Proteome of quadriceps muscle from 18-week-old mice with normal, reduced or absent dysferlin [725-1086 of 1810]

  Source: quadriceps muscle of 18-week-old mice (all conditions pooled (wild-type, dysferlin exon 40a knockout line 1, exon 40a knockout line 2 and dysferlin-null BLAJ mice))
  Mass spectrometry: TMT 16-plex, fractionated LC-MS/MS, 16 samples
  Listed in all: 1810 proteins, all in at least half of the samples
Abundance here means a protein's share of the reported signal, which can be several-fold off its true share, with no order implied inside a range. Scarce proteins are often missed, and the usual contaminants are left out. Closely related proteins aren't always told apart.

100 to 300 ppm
symbol	protein
Afg2a/Katnal2	ATPase family gene 2 protein homolog A
Apobec2	C->U-editing enzyme APOBEC-2
Banf1	Barrier-to-autointegration factor
Cab39	Calcium-binding protein 39
Ccdc43	Coiled-coil domain-containing protein 43
Cobl	Protein cordon-bleu
Col5a2	Collagen alpha-2(V) chain
Cops3	COP9 signalosome complex subunit 3
Coq3	Ubiquinone biosynthesis O-methyltransferase, mitochondrial
Hmgb1	High mobility group protein B1
Kpna4	Importin subunit alpha-3
Mccc2	Methylcrotonoyl-CoA carboxylase beta chain, mitochondrial
Mpi	Mannose-6-phosphate isomerase
Ndufb8	NADH dehydrogenase [ubiquinone] 1 beta subcomplex subunit 8, mitochondrial
Oplah	5-oxoprolinase
Pdap1	28 kDa heat- and acid-stable phosphoprotein
Psma6	Proteasome subunit alpha type-6
Pura	Transcriptional activator protein Pur-alpha
Rab5b/Rab5a/Rab5c	Ras-related protein Rab-5B
Rhoa/Rhoc	Transforming protein RhoA
Rps15a	Small ribosomal subunit protein uS8
Smtnl1	Smoothelin-like protein 1
Snx3	Sorting nexin-3
Ube2n	Ubiquitin-conjugating enzyme E2 N
Ubr4	E3 ubiquitin-protein ligase UBR4

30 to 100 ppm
gene	name
Abhd16a	Phosphatidylserine lipase ABHD16A
Acacb	Acetyl-CoA carboxylase 2
Acot9/Acot10	Acyl-coenzyme A thioesterase 9, mitochondrial
Acsl3	Fatty acid CoA ligase Acsl3
Actn4	Alpha-actinin-4
Acyp1	Acylphosphatase-1
Adh1	Alcohol dehydrogenase 1
Afg3l2	Mitochondrial inner membrane m-AAA protease component AFG3L2
Ago2	Protein argonaute-2
Agpat3	1-acyl-sn-glycerol-3-phosphate acyltransferase gamma
Ahsa1	Activator of 90 kDa heat shock protein ATPase homolog 1
Ahsg	Alpha-2-HS-glycoprotein
Aimp2	Aminoacyl tRNA synthase complex-interacting multifunctional protein 2
Ak2	Adenylate kinase 2, mitochondrial
Alpk3	Alpha-protein kinase 3
Amacr	Alpha-methylacyl-CoA racemase
Ank1	Ankyrin-1
Ano10	Anoctamin-10
Anp32a	Acidic leucine-rich nuclear phosphoprotein 32 family member A
Anxa3	Annexin A3
Aoc1l3	Amine oxidase
Aoc3	Amine oxidase [copper-containing] 3
Apoo	MICOS complex subunit Mic26
Aprt	Adenine phosphoribosyltransferase
Aqp1	Aquaporin-1
Arcn1	Coatomer subunit delta
Arf1/Arf3/Arf2	ADP-ribosylation factor 1
Arl8b/Arl8a	ADP-ribosylation factor-like protein 8B
Atad1	Outer mitochondrial transmembrane helix translocase
Atad3a	ATPase family AAA domain-containing protein 3A
Atic	Bifunctional purine biosynthesis protein ATIC
Atp2b2/Atp2b1	Plasma membrane calcium-transporting ATPase 2
Atp6v1e1	V-type proton ATPase subunit E 1
Bcap29	B-cell receptor-associated protein 29
Bcl2l13	Bcl-2-like protein 13
Bdh1	D-beta-hydroxybutyrate dehydrogenase, mitochondrial
Blvra	Biliverdin reductase A
Bpgm	Bisphosphoglycerate mutase
C1qbp	Complement component 1 Q subcomponent-binding protein, mitochondrial
Calu	Calumenin
Camk2b	Calcium/calmodulin-dependent protein kinase type II subunit beta
Capn2	Calpain-2 catalytic subunit
Capza1	F-actin-capping protein subunit alpha-1
Cars1	Cysteine--tRNA ligase, cytoplasmic
Cast	Calpastatin
Cbr2	Carbonyl reductase [NADPH] 2
Ccdc47	PAT complex subunit CCDC47
Cdh13	Cadherin-13
Cdv3	Protein CDV3
Chmp4b	Charged multivesicular body protein 4b
Cisd2	CDGSH iron-sulfur domain-containing protein 2
Clu	Clusterin
Col11a2	Collagen alpha-2(XI) chain
Copb2	Coatomer subunit beta'
Cops2	COP9 signalosome complex subunit 2
Coq10a	Coenzyme Q-binding protein COQ10 homolog B, mitochondrial
Coq6	Ubiquinone biosynthesis monooxygenase COQ6, mitochondrial
Cox6a2	Cytochrome c oxidase subunit 6A2, mitochondrial
Cpa3	Mast cell carboxypeptidase A
Crk	Adapter molecule crk
Csde1	Cold shock domain-containing protein E1
Cse1l	Exportin-2
Csrp3	Cysteine and glycine-rich protein 3
Cst3	Cystatin-C
Cstb	Cystatin-B
Cul4a	Cullin-4A
Cuta	Protein CutA
Cyb5r3	NADH-cytochrome b5 reductase 3
Cyrib	CYFIP-related Rac1 interactor B
Czib	CXXC motif containing zinc binding protein
Dbt	Lipoamide acyltransferase component of branched-chain alpha-keto acid dehydrogenase complex, mitochondrial
Ddt	D-dopachrome decarboxylase
Ddx39b/Ddx39a	Spliceosome RNA helicase Ddx39b
Denr	Density-regulated protein
Dmac1	Distal membrane-arm assembly complex protein 1
Dnaja3	DnaJ homolog subfamily A member 3, mitochondrial
Dnaja4	DnaJ homolog subfamily A member 4
Dnajb11	DnaJ homolog subfamily B member 11
Dnajb4	DnaJ homolog subfamily B member 4
Dnpep	Aspartyl aminopeptidase
Dpp3	Dipeptidyl peptidase 3
Dusp23	Dual specificity protein phosphatase 23
Dusp29	Dual specificity phosphatase 29
Dusp3	Dual specificity protein phosphatase 3
Dync1i2	Cytoplasmic dynein 1 intermediate chain 2
Dynlrb1	Dynein light chain roadblock-type 1
Edf1	Endothelial differentiation-related factor 1
Ehd1	EH domain-containing protein 1
Eif3c	Eukaryotic translation initiation factor 3 subunit C
Eif3d	Eukaryotic translation initiation factor 3 subunit D
Eif3i	Eukaryotic translation initiation factor 3 subunit I
Eif4b	Eukaryotic translation initiation factor 4B
Eif4g2	Eukaryotic translation initiation factor 4 gamma 2
Eif4h	Eukaryotic translation initiation factor 4H
Eln	Elastin
Emc1	ER membrane protein complex subunit 1
Epb41	Protein 4.1
Epb41l2	Band 4.1-like protein 2
Ephx1	Epoxide hydrolase 1
Ephx2	Bifunctional epoxide hydrolase 2
Fahd2a	Oxaloacetate tautomerase Fahd2a, mitochondrial
Fam210a	Protein FAM210A
Fkbp4	Peptidyl-prolyl cis-trans isomerase FKBP4
Fn1	Fibronectin
Fsd2	Fibronectin type III and SPRY domain-containing protein 2
Fus	RNA-binding protein FUS
Fyco1	FYVE and coiled-coil domain-containing protein 1
Ganab	Neutral alpha-glucosidase AB
Gart	Trifunctional purine biosynthetic protein adenosine-3
Gdi1	Rab GDP dissociation inhibitor alpha
Gfm1	Elongation factor G, mitochondrial
Ggct	Gamma-glutamylcyclotransferase
Glod4	Glyoxalase domain-containing protein 4
Glrx	Glutaredoxin-1
Gps1	COP9 signalosome complex subunit 1
Gpx3	Glutathione peroxidase 3
Grhpr	Glyoxylate reductase/hydroxypyruvate reductase
Gsta4	Glutathione S-transferase A4
H1-2	Histone H1.2
H1-5	Histone H1.5
H2az2/H2az1	Histone H2A.V
Hacd1	Very-long-chain (3R)-3-hydroxyacyl-CoA dehydratase 1
Hars1	Histidine--tRNA ligase, cytoplasmic
Hdgf	Hepatoma-derived growth factor
Hdlbp	Vigilin
Hint2	Adenosine 5'-monophosphoramidase HINT2
Hmgcl/Hmgcll1	Hydroxymethylglutaryl-CoA lyase, mitochondrial
Hnrnpa1	Heterogeneous nuclear ribonucleoprotein A1
Hnrnpd	Heterogeneous nuclear ribonucleoprotein D0
Hnrnpdl	Heterogeneous nuclear ribonucleoprotein D-like
Hnrnpu	Heterogeneous nuclear ribonucleoprotein U
Hook3	Protein Hook homolog 3
Hp1bp3	Heterochromatin protein 1-binding protein 3
Hrc	Histidine rich calcium binding protein
Hsdl2	Hydroxysteroid dehydrogenase-like protein 2
Hsp90aa1	Heat shock protein HSP 90-alpha
Hspb2	Heat shock protein beta-2
Hsph1	Heat shock protein 105 kDa
Iars1	Isoleucine--tRNA ligase, cytoplasmic
Iars2	Isoleucine--tRNA ligase, mitochondrial
Impdh2	Inosine-5'-monophosphate dehydrogenase 2
Itga7	Integrin alpha-7
Itgb1	Integrin beta-1
Kera	Keratocan
Kif5b	Kinesin-1 heavy chain
Ktn1	Kinectin
Kyat1	Kynurenine--oxoglutarate transaminase 1
Lama4	Laminin subunit alpha-4
Lama5	Laminin subunit alpha-5
Lamp1	Lysosome-associated membrane glycoprotein 1
Lancl1	Glutathione S-transferase LANCL1
Lcmt1	Leucine carboxyl methyltransferase 1
Lims1	LIM and senescent cell antigen-like-containing domain protein 1
Man2a2	Alpha-mannosidase 2x
Map2k1	Dual specificity mitogen-activated protein kinase kinase 1
Map2k3	Dual specificity mitogen-activated protein kinase kinase 3
Map2k4	Dual specificity mitogen-activated protein kinase kinase 4
Map3k20	Mitogen-activated protein kinase kinase kinase 20
Mapk14	Mitogen-activated protein kinase 14
Mapkapk2	MAP kinase-activated protein kinase 2
Mapt	Microtubule-associated protein tau
Mars1	Methionine--tRNA ligase, cytoplasmic
Mat2a	S-adenosylmethionine synthase isoform type-2
Mcam	Cell surface glycoprotein MUC18
Mcu	Calcium uniporter protein, mitochondrial
Me3	NADP-dependent malic enzyme, mitochondrial
Mesd	LRP chaperone MESD
Mlec	Malectin
Mlf1	Myeloid leukemia factor 1
Mpc2	Mitochondrial pyruvate carrier 2
Mrps22	Small ribosomal subunit protein mS22
Msi2	RNA-binding protein Musashi homolog 2
mt-Nd2	NADH-ubiquinone oxidoreductase chain 2
Mtm1	Myotubularin
Mup2/Mup18	Major urinary protein 2
Mvp	Major vault protein
Myh14	Myosin-14
Myl12b	Myosin regulatory light chain 12B
Myl6b	Myosin light chain 6B
Myo18a	Unconventional myosin-XVIIIa
Myo1c	Unconventional myosin-Ic
Nap1l4	Nucleosome assembly protein 1-like 4
Nceh1	Neutral cholesterol ester hydrolase 1
Ndufa11	NADH dehydrogenase [ubiquinone] 1 alpha subcomplex subunit 11
Ndufa3	NADH dehydrogenase [ubiquinone] 1 alpha subcomplex subunit 3
Ndufa5	NADH dehydrogenase [ubiquinone] 1 alpha subcomplex subunit 5
Ndufb4	NADH dehydrogenase [ubiquinone] 1 beta subcomplex subunit 4
Ndufb6	NADH dehydrogenase [ubiquinone] 1 beta subcomplex subunit 6
Ndufc2	NADH dehydrogenase [ubiquinone] 1 subunit C2
Ndufs5	NADH dehydrogenase [ubiquinone] iron-sulfur protein 5
Ndufs6	NADH dehydrogenase [ubiquinone] iron-sulfur protein 6, mitochondrial
Ndufv3	NADH dehydrogenase [ubiquinone] flavoprotein 3, mitochondrial
Nedd4	E3 ubiquitin-protein ligase NEDD4
Nefl	Neurofilament light polypeptide
Nefm	Neurofilament medium polypeptide
Nek7	Serine/threonine-protein kinase Nek7
Nexn	Nexilin
Nlrx1	NLR family member X1
Nomo1	BOS complex subunit NOMO1
Npepl1	Probable aminopeptidase NPEPL1
Nptn	Neuroplastin
Nqo1	NAD(P)H dehydrogenase [quinone] 1
Nucks1	Nuclear ubiquitous casein and cyclin-dependent kinase substrate 1
Oat	Ornithine aminotransferase, mitochondrial
Opa3	Optic atrophy 3 protein homolog
Osbp	Oxysterol-binding protein 1
Pcbp1	Poly(rC)-binding protein 1
Pcyt2	Ethanolamine-phosphate cytidylyltransferase
Pdk2	[Pyruvate dehydrogenase (acetyl-transferring)] kinase isozyme 2, mitochondrial
Pdlim1	PDZ and LIM domain protein 1
Pdp1	[Pyruvate dehydrogenase [acetyl-transferring]]-phosphatase 1, mitochondrial
Pfdn2	Prefoldin subunit 2
Pfkfb1	6-phosphofructo-2-kinase/fructose-2,6-bisphosphatase 1
Pgls	6-phosphogluconolactonase
Pgm2	
Phpt1	14 kDa phosphohistidine phosphatase
Plpbp	Pyridoxal phosphate homeostasis protein
Pmm2	Phosphomannomutase 2
Ppif	Peptidyl-prolyl cis-trans isomerase F, mitochondrial
Ppp1ca	Serine/threonine-protein phosphatase PP1-alpha catalytic subunit
Ppp1r14c	Protein phosphatase 1 regulatory subunit 14C
Ppp5c	Serine/threonine-protein phosphatase 5
Prkab2	5'-AMP-activated protein kinase subunit beta-2
Prkag1	5'-AMP-activated protein kinase subunit gamma-1
Prps1/Prps2	Ribose-phosphate pyrophosphokinase 1
Prune1	Exopolyphosphatase PRUNE1
Prx	Periaxin
Psap	Prosaposin
Psma2	Proteasome subunit alpha type-2
Psma4	Proteasome subunit alpha type-4
Psmb2	Proteasome subunit beta type-2
Psmb3	Proteasome subunit beta type-3
Psmb5	Proteasome subunit beta type-5
Psmb6	Proteasome subunit beta type-6
Psmb7	Proteasome subunit beta type-7
Psmc2	26S proteasome regulatory subunit 7
Psmd14	26S proteasome non-ATPase regulatory subunit 14
Psmd4	26S proteasome non-ATPase regulatory subunit 4
Psmd6	26S proteasome non-ATPase regulatory subunit 6
Pter	N-acetyltaurine hydrolase
Ptpn11	Tyrosine-protein phosphatase non-receptor type 11
Rab1b	Ras-related protein Rab-1B
Rab6a/Rab6b/Rab39a	Ras-related protein Rab-6A
Rabggta	Geranylgeranyl transferase type-2 subunit alpha
Rad23b	UV excision repair protein RAD23 homolog B
Rap1a/Rap1b	Ras-related protein Rap-1A
Rbm24/Rbm38	RNA-binding protein 24
Rfk	Riboflavin kinase
Rnf123	E3 ubiquitin-protein ligase RNF123
Rock1	Rho-associated protein kinase 1
Rpl10/Rpl10l	Large ribosomal subunit protein uL16
Rpl13a	Large ribosomal subunit protein uL13
Rpl14	Large ribosomal subunit protein eL14
Rpl21	Large ribosomal subunit protein eL21
Rpl23	Large ribosomal subunit protein uL14
Rpl26	Large ribosomal subunit protein uL24
Rpl30	Large ribosomal subunit protein eL30
Rpl31	Large ribosomal subunit protein eL31
Rpl34	Large ribosomal subunit protein eL34
Rpl35a	Large ribosomal subunit protein eL33
Rpl3l	Large ribosomal subunit protein uL3-like
Rpl8	Large ribosomal subunit protein uL2
Rps10	Small ribosomal subunit protein eS10
Rps12	Small ribosomal subunit protein eS12
Rps13	Small ribosomal subunit protein uS15
Rps14	Small ribosomal subunit protein uS11
Rps19	Small ribosomal subunit protein eS19
Rps20	Small ribosomal subunit protein uS10
Rps28	Small ribosomal subunit protein eS28
Rrbp1	Ribosome-binding protein 1
RtcA	RNA 3'-terminal phosphate cyclase
Sbk2	Serine/threonine-protein kinase SBK2
Sec22b	Vesicle-trafficking protein SEC22b
Sec61b	Protein transport protein Sec61 subunit beta
Serpina1b	Alpha-1-antitrypsin 1-2
Serpina1d	Alpha-1-antitrypsin 1-4
Serpinf2	Alpha-2-antiplasmin
Sgcg	Gamma-sarcoglycan
Sh3glb1	Endophilin-B1
Shmt1	Serine hydroxymethyltransferase, cytosolic
Sirt2	NAD-dependent protein deacetylase sirtuin-2
Slc16a1	Monocarboxylate transporter 1
Slc16a3	Monocarboxylate transporter 4
Slc25a5	ADP/ATP translocase 2
Slc27a1	Long-chain fatty acid transport protein 1
Sms	Spermine synthase
Smtn	Smoothelin
Sorbs1	Sorbin and SH3 domain-containing protein 1
Spryd4	SPRY domain-containing protein 4
Srpra	Signal recognition particle receptor subunit alpha
Srsf7	Serine/arginine-rich splicing factor 7
Stat5b/Stat5a	Signal transducer and activator of transcription 5B
Stbd1	Starch-binding domain-containing protein 1
Strap	Serine-threonine kinase receptor-associated protein
Stt3b	Dolichyl-diphosphooligosaccharide--protein glycosyltransferase subunit STT3B
Suclg2	Succinate--CoA ligase [GDP-forming] subunit beta, mitochondrial
Sugt1	Protein SGT1 homolog
Svil	Supervillin
Syngr2	Synaptogyrin-2
Synj2bp	Synaptojanin-2-binding protein
Tacc2	Transforming acidic coiled-coil-containing protein 2
Tagln2	Transgelin-2
Tars3	Threonine--tRNA ligase 2, cytoplasmic
Tfg	TFG protein
Thbs4	Thrombospondin-4
Tigar	Fructose-2,6-bisphosphatase TIGAR
Timm13	Mitochondrial import inner membrane translocase subunit Tim13
Timm44	Mitochondrial import inner membrane translocase subunit TIM44
Tkt	Transketolase
Tmem143	Transmembrane protein 143
Tmt1a	Methyltransferase like 7A1
Tnnc1	Troponin C, slow skeletal and cardiac muscles
Tnni1	Troponin I, slow skeletal muscle
Tns1	Tensin-1
Tomm70	Mitochondrial import receptor subunit TOM70
Tor1aip1	Torsin-1A-interacting protein 1
Tpd52l2	Tumor protein D54
Tuba8	Tubulin alpha-8 chain
Tubb5	Tubulin beta-5 chain
Twf2	Twinfilin-2
Txlnb	Beta-taxilin
Ube2g1	Ubiquitin-conjugating enzyme E2 G1
Ube2k	Ubiquitin-conjugating enzyme E2 K
Ube3a	Ubiquitin-protein ligase E3A
Uqcrh	Cytochrome b-c1 complex subunit 6, mitochondrial
Uso1	General vesicular transport factor p115
Usp14	Ubiquitin carboxyl-terminal hydrolase 14
Usp15	Ubiquitin carboxyl-terminal hydrolase 15
Usp9x	Ubiquitin carboxyl-terminal hydrolase 9X
Vars1	Valine--tRNA ligase
Vbp1	Prefoldin subunit 3
Vps35	Vacuolar protein sorting-associated protein 35
Vwa5a	von Willebrand factor A domain-containing protein 5A
Vwa8	von Willebrand factor A domain-containing protein 8
Xirp1	Xin actin-binding repeat-containing protein 1
Xirp2	Xin actin-binding repeat-containing protein 2
Xpo1	Exportin-1